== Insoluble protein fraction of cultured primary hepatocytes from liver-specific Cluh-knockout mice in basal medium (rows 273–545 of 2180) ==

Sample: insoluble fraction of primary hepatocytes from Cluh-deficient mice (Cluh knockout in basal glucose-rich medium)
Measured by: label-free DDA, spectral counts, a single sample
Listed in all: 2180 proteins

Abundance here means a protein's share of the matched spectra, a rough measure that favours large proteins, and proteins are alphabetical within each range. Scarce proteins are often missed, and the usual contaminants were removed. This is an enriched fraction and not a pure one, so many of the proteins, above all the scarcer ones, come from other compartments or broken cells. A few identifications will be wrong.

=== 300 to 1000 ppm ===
gene,description,known_location
Aadat,"Kynurenine/alpha-aminoadipate aminotransferase, mitochondrial",mitochondrion
Abcb4,Phosphatidylcholine translocator ABCB4,cell membrane and apical cell membrane
Abcb7,"Iron-sulfur clusters transporter ABCB7, mitochondrial",mitochondrion
Abcc3,ATP-binding cassette sub-family C member 3,basolateral cell membrane and basal cell membrane
Acad9,"Complex I assembly factor ACAD9, mitochondrial",mitochondrion
Acat2,"Acetyl-CoA acetyltransferase, cytosolic",cytoplasm and cytosol
Acbd5,Acyl-CoA-binding domain-containing protein 5,peroxisome
Acly,ATP-citrate synthase,cytoplasm and cytosol
Acot3,Acyl-coenzyme A thioesterase 3,peroxisome
Acot4,Peroxisomal succinyl-coenzyme A thioesterase,peroxisome
Acsm5,"Acyl-coenzyme A synthetase ACSM5, mitochondrial",mitochondrion
Acss3,"Acyl-CoA synthetase short-chain family member 3, mitochondrial",mitochondrion
Actn4,Alpha-actinin-4,nucleus and cytoplasm
Afg3l2,Mitochondrial inner membrane m-AAA protease component AFG3L2,mitochondrion
Agxt,Alanine--glyoxylate aminotransferase,peroxisome and mitochondrion
Akr1c6,Estradiol 17 beta-dehydrogenase 5,
Aldh5a1,"Succinate-semialdehyde dehydrogenase, mitochondrial",mitochondrion
Amacr,Alpha-methylacyl-CoA racemase,peroxisome and mitochondrion
Anpep,Aminopeptidase N,cell membrane
Anxa7,Annexin A7,
Apoa4,Apolipoprotein A-IV,secreted
Asph,Aspartyl/asparaginyl beta-hydroxylase,endoplasmic reticulum and sarcoplasmic reticulum membrane
Atl2,Atlastin-2,endoplasmic reticulum
Atp11c,Phospholipid-transporting ATPase 11C,cell membrane and endoplasmic reticulum
Atp1b1,Sodium/potassium-transporting ATPase subunit beta-1,cell membrane and apical cell membrane
Atp5me,"ATP synthase F(0) complex subunit e, mitochondrial",mitochondrion
Bckdha,"2-oxoisovalerate dehydrogenase subunit alpha, mitochondrial",mitochondrion
C4b,Complement C4-B,secreted and cell surface
Cald1,Caldesmon 1,
Cbr1,Carbonyl reductase [NADPH] 1,cytoplasm
Ccdc47,PAT complex subunit CCDC47,endoplasmic reticulum and rough endoplasmic reticulum membrane
Ces1c,Carboxylesterase 1C,endoplasmic reticulum
Ces2g,Carboxylic ester hydrolase,
Cfl1,Cofilin-1,nucleus and cytoplasm
Chchd3,MICOS complex subunit Mic19,mitochondrion and cytoplasm
Cisd1,CDGSH iron-sulfur domain-containing protein 1,mitochondrion
Cltc,Clathrin heavy chain 1,cytoplasmic vesicle membrane and membrane
Clybl,"Citramalyl-CoA lyase, mitochondrial",mitochondrion
Comt,Catechol O-methyltransferase,cytoplasm and cell membrane
Coq8a,"Atypical kinase COQ8A, mitochondrial",mitochondrion
Cox4i1,"Cytochrome c oxidase subunit 4 isoform 1, mitochondrial",mitochondrion
Cox5a,"Cytochrome c oxidase subunit 5A, mitochondrial",mitochondrion
Cox5b,"Cytochrome c oxidase subunit 5B, mitochondrial",mitochondrion
Cp,Ceruloplasmin,secreted
Cth,Cystathionine gamma-lyase,cytoplasm
Ctnna1,Catenin alpha-1,cytoplasm and cytoskeleton
Ctsb,Cathepsin B,lysosome and melanosome
Ctsd,Cathepsin D,lysosome and melanosome
Cyc1,"Cytochrome c1, heme protein, mitochondrial",mitochondrion
Cyp2b10,Cytochrome P450 2B10,endoplasmic reticulum and microsome membrane
Cyp2c23,Cytochrome P450 2C44,endoplasmic reticulum and microsome membrane
Cyp2c70,Cytochrome P450 2C70,endoplasmic reticulum and microsome membrane
Cyp2d22,Cytochrome P450,
Cyp3a13,Cytochrome P450 3A13,endoplasmic reticulum and microsome membrane
Cyp4a14,Cytochrome P450 4A14,endoplasmic reticulum and microsome membrane
Ddb1,DNA damage-binding protein 1,cytoplasm and nucleus
Ddost,Dolichyl-diphosphooligosaccharide--protein glycosyltransferase 48 kDa subunit,endoplasmic reticulum
Ddx5,Probable ATP-dependent RNA helicase DDX5,nucleus and nucleolus
Dhrs1,Dehydrogenase/reductase SDR family member 1,endoplasmic reticulum
Dlat,"Dihydrolipoyllysine-residue acetyltransferase component of pyruvate dehydrogenase complex, mitochondrial",mitochondrion
Dlst,"Dihydrolipoyllysine-residue succinyltransferase component of 2-oxoglutarate dehydrogenase complex, mitochondrial",mitochondrion and nucleus
Dnajc11,DnaJ homolog subfamily C member 11,mitochondrion
Dpys,Dihydropyrimidinase,
Echdc3,"Enoyl-CoA hydratase domain-containing protein 3, mitochondrial",mitochondrion
Eci2,Enoyl-CoA delta isomerase 2,mitochondrion and peroxisome
Eif3a,Eukaryotic translation initiation factor 3 subunit A,cytoplasm and cytoskeleton
Eif4a1,Eukaryotic initiation factor 4A-I,cytoplasm and perinuclear region
Eif4g1,Eukaryotic translation initiation factor 4 gamma 1,cytoplasm and nucleus
Emc1,ER membrane protein complex subunit 1,endoplasmic reticulum
Enpep,Glutamyl aminopeptidase,cell membrane
Eprs1,Bifunctional glutamate/proline--tRNA ligase,cytoplasm and cytosol
Erp44,Endoplasmic reticulum resident protein 44,endoplasmic reticulum
Ethe1,"Persulfide dioxygenase ETHE1, mitochondrial",cytoplasm and nucleus
Faah,Fatty-acid amide hydrolase 1,endoplasmic reticulum and Golgi
Fah,Fumarylacetoacetase,
Fahd1,"Oxaloacetate tautomerase FAHD1, mitochondrial",mitochondrion and cytoplasm
Fam136a,Protein FAM136A,
Fam162a,Protein FAM162A,mitochondrion
Fdps,Farnesyl pyrophosphate synthase,cytoplasm
Fdx1,"Adrenodoxin, mitochondrial",mitochondrion
Fkbp2,Peptidyl-prolyl cis-trans isomerase FKBP2,endoplasmic reticulum
Ftcd,Formimidoyltransferase-cyclodeaminase,cytoplasm and cytoskeleton
Ftl1,Ferritin light chain 1,cytoplasm and cytoplasmic vesicle
Gatd3,"Glutamine amidotransferase-like class 1 domain-containing protein 3, mitochondrial",mitochondrion
Gcat,"2-amino-3-ketobutyrate coenzyme A ligase, mitochondrial",mitochondrion and nucleus
Gls2,"Glutaminase liver isoform, mitochondrial",mitochondrion
Gnmt,Glycine N-methyltransferase,cytoplasm
Golgb1,Golgb1 protein,
Got1,"Aspartate aminotransferase, cytoplasmic",cytoplasm
Gpd1,"Glycerol-3-phosphate dehydrogenase [NAD(+)], cytoplasmic",cytoplasm
Gpi,Glucose-6-phosphate isomerase,cytoplasm and secreted
Gpt2,Alanine aminotransferase 2,
Grpel1,"GrpE protein homolog 1, mitochondrial",mitochondrion
Gstm1,Glutathione S-transferase Mu 1,cytoplasm
Gstp1,Glutathione S-transferase P 1,cytoplasm and mitochondrion
Gstz1,Maleylacetoacetate isomerase,cytoplasm
H1-2,Histone H1.2,nucleus and chromosome
H2-K1,"H-2 class I histocompatibility antigen, K-B alpha chain",membrane
H6pd,GDH/6PGL endoplasmic bifunctional protein,endoplasmic reticulum
Hacd3,Very-long-chain (3R)-3-hydroxyacyl-CoA dehydratase 3,endoplasmic reticulum
Hagh,"Hydroxyacylglutathione hydrolase, mitochondrial",mitochondrion and cytoplasm
Hal,Histidine ammonia-lyase,
Hibch,"3-hydroxyisobutyryl-CoA hydrolase, mitochondrial",mitochondrion
Hint2,Adenosine 5'-monophosphoramidase HINT2,mitochondrion
Hmox1,Heme oxygenase 1,endoplasmic reticulum
Hnrnpk,Heterogeneous nuclear ribonucleoprotein K,cytoplasm and nucleus
Hnrnpl,Heterogeneous nuclear ribonucleoprotein L,nucleus and nucleoplasm
Hnrnpu,Heterogeneous nuclear ribonucleoprotein U,nucleus and chromosome
Hoga1,"4-hydroxy-2-oxoglutarate aldolase, mitochondrial",mitochondrion
Hp,Haptoglobin,secreted
Hpx,Hemopexin,secreted
Hsd17b10,3-hydroxyacyl-CoA dehydrogenase type-2,mitochondrion
Hsd17b12,Very-long-chain 3-oxoacyl-CoA reductase,endoplasmic reticulum
Hsd17b13,17-beta-hydroxysteroid dehydrogenase 13,lipid droplet and endoplasmic reticulum
Hsd17b2,Estradiol 17-beta-dehydrogenase 2,endoplasmic reticulum
Hsd3b3,3 beta-hydroxysteroid dehydrogenase/Delta 5-->4-isomerase type 3,endoplasmic reticulum and mitochondrion
Hsp90aa1,Heat shock protein HSP 90-alpha,nucleus and cytoplasm
Idh3a,"Isocitrate dehydrogenase [NAD] subunit alpha, mitochondrial",mitochondrion
Idh3b,Isocitrate dehydrogenase,
Igtp,Immunity-related GTPase family M protein 3,endoplasmic reticulum and cytoplasmic vesicle membrane
Irgm1,Immunity-related GTPase family M protein 1,Golgi and cell membrane
Isg15,Ubiquitin-like protein ISG15,cytoplasm and secreted
Isoc2a,Isochorismatase domain-containing protein 2A,cytoplasm and nucleus
Itgb1,Integrin beta-1,cell membrane and cell projection
Ivd,"Isovaleryl-CoA dehydrogenase, mitochondrial",mitochondrion
Keg1,Glycine N-acyltransferase-like protein Keg1,cytoplasm and cytoskeleton
Kmo,Kynurenine 3-monooxygenase,mitochondrion
Ktn1,Kinectin,endoplasmic reticulum
Kyat3,Kynurenine--oxoglutarate transaminase 3,
Lap3,Cytosol aminopeptidase,cytoplasm
Ldha,L-lactate dehydrogenase A chain,cytoplasm
Letm1,Mitochondrial proton/calcium exchanger protein,mitochondrion
Lman2,Vesicular integral-membrane protein VIP36,Golgi
Lrpap1,Alpha-2-macroglobulin receptor-associated protein,rough endoplasmic reticulum lumen and endoplasmic reticulum
Lrrc59,Leucine-rich repeat-containing protein 59,microsome membrane and endoplasmic reticulum
Man2b1,Lysosomal alpha-mannosidase,lysosome
Manf,Mesencephalic astrocyte-derived neurotrophic factor,secreted and endoplasmic reticulum
Maoa,Amine oxidase [flavin-containing] A,mitochondrion
Mat1a,S-adenosylmethionine synthase isoform type-1,
Mccc1,"Methylcrotonoyl-CoA carboxylase subunit alpha, mitochondrial",mitochondrion
Mccc2,"Methylcrotonoyl-CoA carboxylase beta chain, mitochondrial",mitochondrion
Mcee,"Methylmalonyl-CoA epimerase, mitochondrial",mitochondrion
Mdh1,"Malate dehydrogenase, cytoplasmic",cytoplasm and cytosol
Me1,NADP-dependent malic enzyme,cytoplasm
Mia2,Melanoma inhibitory activity protein 2,endoplasmic reticulum
Mix23,Protein MIX23,
Mlycd,"Malonyl-CoA decarboxylase, mitochondrial",cytoplasm and mitochondrion
Mpc2,Mitochondrial pyruvate carrier 2,mitochondrion
Mrpl12,Large ribosomal subunit protein bL12m,mitochondrion
Mrps22,Small ribosomal subunit protein mS22,mitochondrion
Msra,Mitochondrial peptide methionine sulfoxide reductase,mitochondrion and cytoplasm
Mtarc1,Mitochondrial amidoxime-reducing component 1,mitochondrion and membrane
Mtch2,Mitochondrial carrier homolog 2,mitochondrion
Mtdh,Protein LYRIC,endoplasmic reticulum and nucleus
Mthfd1,"C-1-tetrahydrofolate synthase, cytoplasmic",cytoplasm
Mug1,Murinoglobulin-1,secreted
Mup2,Major urinary protein 2,secreted
Nadk2,"NAD kinase 2, mitochondrial",mitochondrion
Ndufa10,"NADH dehydrogenase [ubiquinone] 1 alpha subcomplex subunit 10, mitochondrial",mitochondrion
Ndufa6,NADH dehydrogenase [ubiquinone] 1 alpha subcomplex subunit 6,mitochondrion
Ndufa8,NADH dehydrogenase [ubiquinone] 1 alpha subcomplex subunit 8,mitochondrion
Ndufa9,"NADH dehydrogenase [ubiquinone] 1 alpha subcomplex subunit 9, mitochondrial",mitochondrion
Ndufb10,NADH dehydrogenase [ubiquinone] 1 beta subcomplex subunit 10,mitochondrion
Ndufc2,NADH dehydrogenase [ubiquinone] 1 subunit C2,mitochondrion
Ndufs3,"NADH dehydrogenase [ubiquinone] iron-sulfur protein 3, mitochondrial",mitochondrion
Ndufs8,"NADH dehydrogenase [ubiquinone] iron-sulfur protein 8, mitochondrial",mitochondrion
Ndufv1,"NADH dehydrogenase [ubiquinone] flavoprotein 1, mitochondrial",mitochondrion
Nit2,Omega-amidase NIT2,cytoplasm
Nme1,Nucleoside diphosphate kinase A,cytoplasm and nucleus
Nucb1,Nucleobindin-1,Golgi and cytoplasm
Numa1,Nuclear mitotic apparatus protein 1,nucleus and nucleoplasm
Opa1,"Dynamin-like GTPase OPA1, mitochondrial",mitochondrion
Pcca,"Propionyl-CoA carboxylase alpha chain, mitochondrial",mitochondrion
Pcyox1,Prenylcysteine oxidase 1,lysosome
Pdhb,"Pyruvate dehydrogenase E1 component subunit beta, mitochondrial",mitochondrion
Pecr,Peroxisomal trans-2-enoyl-CoA reductase,peroxisome
Pex1,Peroxisomal ATPase PEX1,cytoplasm and cytosol
Pgm1,Phosphoglucomutase-1,cytoplasm
Pitrm1,"Presequence protease, mitochondrial",mitochondrion
Pm20d1,N-fatty-acyl-amino acid synthase/hydrolase PM20D1,secreted
Pon1,Serum paraoxonase/arylesterase 1,secreted and extracellular space
Pon3,Serum paraoxonase/lactonase 3,secreted and extracellular space
Ppa2,"Inorganic pyrophosphatase 2, mitochondrial",mitochondrion
Ppia,Peptidyl-prolyl cis-trans isomerase A,cytoplasm and secreted
Prdx6,Peroxiredoxin-6,cytoplasm and lysosome
Prkcsh,Glucosidase 2 subunit beta,endoplasmic reticulum
Psap,Prosaposin,secreted and lysosome
Psmc3,26S proteasome regulatory subunit 6A,cytoplasm and nucleus
Psmd11,26S proteasome non-ATPase regulatory subunit 11,
Ptbp1,Polypyrimidine tract-binding protein 1,nucleus
Pzp,Pregnancy zone protein,secreted
Qdpr,Dihydropteridine reductase,
Rab11b,Ras-related protein Rab-11B,recycling endosome membrane and cytoplasmic vesicle
Rab1a,Ras-related protein Rab-1A,Golgi and endoplasmic reticulum
Rack1,Small ribosomal subunit protein RACK1,cell membrane and cytoplasm
Ranbp2,E3 SUMO-protein ligase RanBP2,nucleus and nuclear pore complex
Rdh16f2,Cis-retinol/3alpha hydroxysterol short-chain dehydrogenase-like protein,
Retsat,"All-trans-retinol 13,14-reductase",endoplasmic reticulum
Rgn,Regucalcin,cytoplasm
Rida,2-iminobutanoate/2-iminopropanoate deaminase,cytoplasm and nucleus
Rmdn2,Regulator of microtubule dynamics protein 2,membrane and cytoplasm
Rmdn3,Regulator of microtubule dynamics protein 3,mitochondrion and cytoplasm
Rpl10,Large ribosomal subunit protein uL16,cytoplasm
Rpl10a,Large ribosomal subunit protein uL1,cytoplasm
Rpl13,Large ribosomal subunit protein eL13,cytoplasm
Rpl14,Large ribosomal subunit protein eL14,cytoplasm
Rpl17,Large ribosomal subunit protein uL22,cytoplasm
Rpl19,Large ribosomal subunit protein eL19,cytoplasm
Rpl23a,Large ribosomal subunit protein uL23,cytoplasm and nucleus
Rpl26,Large ribosomal subunit protein uL24,cytoplasm
Rpl27,Large ribosomal subunit protein eL27,cytoplasm and cytosol
Rpl31,Large ribosomal subunit protein eL31,cytoplasm
Rpl4,Large ribosomal subunit protein uL4,cytoplasm
Rpl6,Large ribosomal subunit protein eL6,cytoplasm and cytosol
Rpl7,Large ribosomal subunit protein uL30,cytoplasm
Rpl7a,Large ribosomal subunit protein eL8,cytoplasm
Rpl8,Large ribosomal subunit protein uL2,cytoplasm
Rpl9,Large ribosomal subunit protein uL6,cytoplasm
Rplp2,Large ribosomal subunit protein P2,
Rps16,Small ribosomal subunit protein uS9,cytoplasm and nucleus
Rps2,Small ribosomal subunit protein uS5,cytoplasm and nucleus
Rps3,Small ribosomal subunit protein uS3,cytoplasm and nucleus
Rps6,Small ribosomal subunit protein eS6,cytoplasm and nucleus
Rps7,Small ribosomal subunit protein eS7,cytoplasm and cytoskeleton
Rps9,Small ribosomal subunit protein uS4,cytoplasm and nucleus
Rpsa,Small ribosomal subunit protein uS2,cell membrane and cytoplasm
Sec63,Translocation protein SEC63 homolog,endoplasmic reticulum
Selenbp1,Methanethiol oxidase,nucleus and cytoplasm
Serpinc1,Antithrombin-III,secreted and extracellular space
Sfpq,"Splicing factor, proline- and glutamine-rich",nucleus and cytoplasm
Sfxn2,Sideroflexin-2,mitochondrion
Sgpl1,Sphingosine-1-phosphate lyase 1,endoplasmic reticulum
Slc25a1,"Tricarboxylate transport protein, mitochondrial",mitochondrion
Slc25a10,Mitochondrial dicarboxylate carrier,mitochondrion
Slc25a11,Mitochondrial 2-oxoglutarate/malate carrier protein,mitochondrion
Slc25a15,Mitochondrial ornithine transporter 1,mitochondrion
Slc25a20,Mitochondrial carnitine/acylcarnitine carrier protein,mitochondrion
Slc25a22,Mitochondrial glutamate carrier 1,mitochondrion
Slc3a2,Amino acid transporter heavy chain SLC3A2,apical cell membrane and cell membrane
Sqor,"Sulfide:quinone oxidoreductase, mitochondrial",mitochondrion
Stim1,Stromal interaction molecule 1,cell membrane and endoplasmic reticulum
Stip1,Stress-induced-phosphoprotein 1,cytoplasm and nucleus
Suclg1,"Succinate--CoA ligase [ADP/GDP-forming] subunit alpha, mitochondrial",mitochondrion
Suox,"Sulfite oxidase, mitochondrial",mitochondrion
Syncrip,Heterogeneous nuclear ribonucleoprotein Q,nucleus and nucleoplasm
Tfam,"Transcription factor A, mitochondrial",mitochondrion and nucleus
Thrap3,Thyroid hormone receptor-associated protein 3,nucleus and nucleoplasm
Timm13,Mitochondrial import inner membrane translocase subunit Tim13,mitochondrion
Tkfc,Triokinase/FMN cyclase,
Tkt,Transketolase,
Tmed10,Transmembrane emp24 domain-containing protein 10,endoplasmic reticulum and Golgi
Tmt1b,Thiol S-methyltransferase TMT1B,endoplasmic reticulum and lipid droplet
Top1,DNA topoisomerase 1,nucleus and nucleolus
Tor1aip2,Torsin-1A-interacting protein 2,endoplasmic reticulum and nucleus
Tpi1,Triosephosphate isomerase,cytoplasm
Tpm3-rs7,"Tropomyosin 3, related sequence 7",
Tuba1a,Tubulin alpha-1A chain,cytoplasm and cytoskeleton
Tubb4b,Tubulin beta-4B chain,cytoplasm and cytoskeleton
Txndc5,Thioredoxin domain-containing protein 5,endoplasmic reticulum
Txnrd2,"Thioredoxin reductase 2, mitochondrial",mitochondrion
Ufl1,E3 UFM1-protein ligase 1,endoplasmic reticulum and cytoplasm
Ugdh,UDP-glucose 6-dehydrogenase,
Ugp2,UTP--glucose-1-phosphate uridylyltransferase,cytoplasm
Ugt1a9,UDP-glucuronosyltransferase 1A9,endoplasmic reticulum
Ugt3a2,UDP-glucuronosyltransferase 3A2,membrane
Uqcrfs1,"Cytochrome b-c1 complex subunit Rieske, mitochondrial",mitochondrion
Urah,5-hydroxyisourate hydrolase,peroxisome
Vapa,Vesicle-associated membrane protein-associated protein A,endoplasmic reticulum and cell membrane
Vapb,Vesicle-associated membrane protein-associated protein B,endoplasmic reticulum
Vcl,Vinculin,cell membrane and cell junction
Vdac2,Non-selective voltage-gated ion channel VDAC2,mitochondrion and membrane
Vdac3,Non-selective voltage-gated ion channel VDAC3,mitochondrion and membrane
Ywhae,14-3-3 protein epsilon,nucleus and cytoplasm